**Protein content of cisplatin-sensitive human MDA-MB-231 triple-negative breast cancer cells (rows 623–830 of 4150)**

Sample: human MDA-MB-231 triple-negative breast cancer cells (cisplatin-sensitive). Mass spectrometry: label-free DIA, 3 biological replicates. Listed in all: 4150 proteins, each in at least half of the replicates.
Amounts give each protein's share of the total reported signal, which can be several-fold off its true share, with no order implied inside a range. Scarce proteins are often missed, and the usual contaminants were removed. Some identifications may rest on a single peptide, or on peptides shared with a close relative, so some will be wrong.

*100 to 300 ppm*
ACAT1 (Acetyl-CoA acetyltransferase, mitochondrial); ACTR1A (Alpha-centractin); ACTR2 (Actin-related protein 2); AIMP1 (Aminoacyl tRNA synthase complex-interacting multifunctional protein 1); AIP (AH receptor-interacting protein); ALDH9A1 (4-trimethylaminobutyraldehyde dehydrogenase); ALYREF (THO complex subunit 4); AMPD2 (AMP deaminase 2); ANP32E (Acidic leucine-rich nuclear phosphoprotein 32 family member E).
ANXA6 (Annexin A6); AP2A1 (AP-2 complex subunit alpha-1); AP2M1 (AP-2 complex subunit mu); API5 (Apoptosis inhibitor 5); ARL6IP5 (PRA1 family protein 3); ARL8B (ADP-ribosylation factor-like protein 8B); ARPC2 (Actin-related protein 2/3 complex subunit 2); ARPIN (Arpin); ATAD1 (Outer mitochondrial transmembrane helix translocase).
ATP5MK (ATP synthase F(0) complex subunit k, mitochondrial); ATP6V1G1 (V-type proton ATPase subunit G 1); BAG6 (Large proline-rich protein BAG6); BTF3 (Transcription factor BTF3); BZW2 (eIF5-mimic protein 1); CACYBP (Calcyclin-binding protein); CAPRIN1 (Caprin-1); CBX3 (Chromobox protein homolog 3); CDC37 (Hsp90 co-chaperone Cdc37).
CDK1 (Cyclin-dependent kinase 1); CHCHD3 (MICOS complex subunit MIC19); CHMP4B (Charged multivesicular body protein 4b); CLUH (Clustered mitochondria protein homolog); CNN2 (Calponin-2); COLGALT1 (Procollagen galactosyltransferase 1); COPG1 (Coatomer subunit gamma-1); CORO1B (Coronin-1B); CORO1C (Coronin-1C).
COX6B1 (Cytochrome c oxidase subunit 6B1); COX7C (Cytochrome c oxidase subunit 7C, mitochondrial); CPT1A (Carnitine O-palmitoyltransferase 1, liver isoform); CRIP1 (Cysteine-rich protein 1); CTBP2 (C-terminal-binding protein 2); CTTN (Src substrate cortactin); DAZAP1 (DAZ-associated protein 1); DDX1 (ATP-dependent RNA helicase DDX1); DEK (Protein DEK).
DHFR (Dihydrofolate reductase); DHX15 (ATP-dependent RNA helicase DHX15); DNAJC2 (DnaJ homolog subfamily C member 2); DNMT1 (DNA (cytosine-5)-methyltransferase 1); DR1 (Protein Dr1); DRAP1 (Dr1-associated corepressor); DYNC1I2 (Cytoplasmic dynein 1 intermediate chain 2); DYNLL2 (Dynein light chain 2, cytoplasmic); DYNLRB1 (Dynein light chain roadblock-type 1).
EFHD2 (EF-hand domain-containing protein D2); EFTUD2 (116 kDa U5 small nuclear ribonucleoprotein component); EHD1 (EH domain-containing protein 1); EIF3H (Eukaryotic translation initiation factor 3 subunit H); EIF4A3 (Eukaryotic initiation factor 4A-III); EIF5 (Eukaryotic translation initiation factor 5); EIF5B (Eukaryotic translation initiation factor 5B); ELOB (Elongin-B); EPHX1 (Epoxide hydrolase 1).
ERLIN2 (Erlin-2); ERP44 (Endoplasmic reticulum resident protein 44); ESD (S-formylglutathione hydrolase); ESYT1 (Extended synaptotagmin-1); FKBP11 (Peptidyl-prolyl cis-trans isomerase FKBP11); FKBP5 (Peptidyl-prolyl cis-trans isomerase FKBP5); FN1 (Fibronectin); FXR2 (RNA-binding protein FXR2); G3BP1 (Ras GTPase-activating protein-binding protein 1).
GALK1 (Galactokinase); GAR1 (H/ACA ribonucleoprotein complex subunit 1); GART (Trifunctional purine biosynthetic protein adenosine-3); GLRX3 (Glutaredoxin-3); GLUD1 (Glutamate dehydrogenase 1, mitochondrial); GNB1 (Guanine nucleotide-binding protein G(I)/G(S)/G(T) subunit beta-1); GPS1 (COP9 signalosome complex subunit 1); GPX4 (Phospholipid hydroperoxide glutathione peroxidase GPX4); GSPT1 (Eukaryotic peptide chain release factor GTP-binding subunit ERF3A).
GTF2I (General transcription factor II-I); HADH (Hydroxyacyl-coenzyme A dehydrogenase, mitochondrial); HDLBP (Vigilin); HMGB2 (High mobility group protein B2); HNRNPUL2 (Heterogeneous nuclear ribonucleoprotein U-like protein 2); HPRT1 (Hypoxanthine-guanine phosphoribosyltransferase); HSD17B4 (Peroxisomal multifunctional enzyme type 2); HSPA14 (Heat shock 70 kDa protein 14); IDH1 (Isocitrate dehydrogenase [NADP] cytoplasmic).
IDH3B (Isocitrate dehydrogenase [NAD] subunit beta, mitochondrial); ILF3 (Interleukin enhancer-binding factor 3); IMMT (MICOS complex subunit MIC60); KPNA2 (Importin subunit alpha-1); LARP1 (La-related protein 1); LMNB2 (Lamin-B2); LONP1 (Lon protease homolog, mitochondrial); LSM7 (U6 snRNA-associated Sm-like protein LSm7); LTA4H (Leukotriene A-4 hydrolase).
LUC7L2 (Putative RNA-binding protein Luc7-like 2); MAP4 (Microtubule-associated protein 4); MARS1 (Methionine--tRNA ligase, cytoplasmic); MCM6 (DNA replication licensing factor MCM6); MRTO4 (mRNA turnover protein 4 homolog); MT1B (Metallothionein-1B); MTA2 (Metastasis-associated protein MTA2); MTHFD2 (Bifunctional methylenetetrahydrofolate dehydrogenase/cyclohydrolase, mitochondrial); MYG1 (MYG1 exonuclease).
MYO1C (Unconventional myosin-Ic); MYOF (Myoferlin); NAA15 (N-alpha-acetyltransferase 15, NatA auxiliary subunit); NANS (N-acetylneuraminate-9-phosphate synthase); NAXE (NAD(P)H-hydrate epimerase); NEXN (Nexilin); NMT1 (Glycylpeptide N-tetradecanoyltransferase 1); NOLC1 (Nucleolar and coiled-body phosphoprotein 1); NOP2 (28S rRNA (cytosine(4447)-C(5))-methyltransferase).
NPTN (Neuroplastin); NUCB1 (Nucleobindin-1); NUCKS1 (Nuclear ubiquitous casein and cyclin-dependent kinase substrate 1); NUDCD2 (NudC domain-containing protein 2); NUDT21 (Cleavage and polyadenylation specificity factor subunit 5); NUP93 (Nuclear pore complex protein Nup93); OXSR1 (Serine/threonine-protein kinase OSR1); PBDC1 (Protein PBDC1); PDCD6IP (Programmed cell death 6-interacting protein).
PDHB (Pyruvate dehydrogenase E1 component subunit beta, mitochondrial); PFAS (Phosphoribosylformylglycinamidine synthase); PFDN1 (Prefoldin subunit 1); PGLS (6-phosphogluconolactonase); PGP (Glycerol-3-phosphate phosphatase); PITPNB (Phosphatidylinositol transfer protein beta isoform); PLP1 (Myelin proteolipid protein); PPA1 (Inorganic pyrophosphatase); PPP1CB (Serine/threonine-protein phosphatase PP1-beta catalytic subunit).
PPP2R2A (Serine/threonine-protein phosphatase 2A 55 kDa regulatory subunit B alpha isoform); PRKCSH (Glucosidase 2 subunit beta); PRMT1 (Protein arginine N-methyltransferase 1); PSMB3 (Proteasome subunit beta type-3); PSMD1 (26S proteasome non-ATPase regulatory subunit 1); PSMD13 (26S proteasome non-ATPase regulatory subunit 13); PSMD14 (26S proteasome non-ATPase regulatory subunit 14); PSMD3 (26S proteasome non-ATPase regulatory subunit 3); PSMD4 (26S proteasome non-ATPase regulatory subunit 4).
PTPA (Serine/threonine-protein phosphatase 2A activator); RAB10 (Ras-related protein Rab-10); RAB5C (Ras-related protein Rab-5C); RAB6A (Ras-related protein Rab-6A); RBX1 (E3 ubiquitin-protein ligase RBX1); RCC1 (Regulator of chromosome condensation); RDX (Radixin); RPS27L (Ribosomal protein eS27-like); RRBP1 (Ribosome-binding protein 1).
RTCB (RNA-splicing ligase RtcB homolog); RTN4 (Reticulon-4); RUVBL1 (RuvB-like 1); SAFB (Scaffold attachment factor B1); SCAMP3 (Secretory carrier-associated membrane protein 3); SDHB (Succinate dehydrogenase [ubiquinone] iron-sulfur subunit, mitochondrial); SEPTIN7 (Septin-7); SF3B1 (Splicing factor 3B subunit 1); SF3B2 (Splicing factor 3B subunit 2).
SGTA (Small glutamine-rich tetratricopeptide repeat-containing protein alpha); SH3BGRL (Adapter SH3BGRL); SLC1A5 (Neutral amino acid transporter B(0)); SLC25A24 (Mitochondrial adenyl nucleotide antiporter SLC25A24); SMARCA5 (SWI/SNF-related matrix-associated actin-dependent regulator of chromatin subfamily A member 5); SMC2 (Structural maintenance of chromosomes protein 2); SNRPD1 (Small nuclear ribonucleoprotein Sm D1); SNX12 (Sorting nexin-12); SNX27 (Sorting nexin-27).
SNX9 (Sorting nexin-9); SOD2 (Superoxide dismutase [Mn], mitochondrial); SPCS3 (Signal peptidase complex subunit 3); SRPRB (Signal recognition particle receptor subunit beta); SRRT (Serrate RNA effector molecule homolog); SSB (Lupus La protein); SSRP1 (FACT complex subunit SSRP1); STOM (Stomatin); STOML3 (Stomatin-like protein 3).
STRAP (Serine-threonine kinase receptor-associated protein); STXBP1 (Syntaxin-binding protein 1); SUCLA2 (Succinate--CoA ligase [ADP-forming] subunit beta, mitochondrial); TAX1BP3 (Tax1-binding protein 3); TCERG1 (Transcription elongation regulator 1); TCOF1 (Treacle protein); TIMM9 (Mitochondrial import inner membrane translocase subunit Tim9); TNPO1 (Transportin-1); TOMM20 (Mitochondrial import receptor subunit TOM20 homolog).
TOMM70 (Mitochondrial import receptor subunit TOM70); TOP1 (DNA topoisomerase 1); TRA2A (Transformer-2 protein homolog alpha); TRAP1 (Heat shock protein 75 kDa, mitochondrial); TUBA3C/TUBA3D/TUBA3E (Tubulin alpha-3C chain); TXNL1 (Thioredoxin-like protein 1); UBE2E1 (Ubiquitin-conjugating enzyme E2 E1); UBE2I (SUMO-conjugating enzyme UBC9); UBE2K (Ubiquitin-conjugating enzyme E2 K).
UBE2M (NEDD8-conjugating enzyme Ubc12); UBE2Z (Ubiquitin-conjugating enzyme E2 Z); UBL5 (Ubiquitin-like protein 5); UGDH (UDP-glucose 6-dehydrogenase); UPF1 (Regulator of nonsense transcripts 1); VAPA (Vesicle-associated membrane protein-associated protein A); VPS25 (Vacuolar protein-sorting-associated protein 25); XPO1 (Exportin-1); ZNF207 (BUB3-interacting and GLEBS motif-containing protein ZNF207).
ZRANB2 (Zinc finger Ran-binding domain-containing protein 2).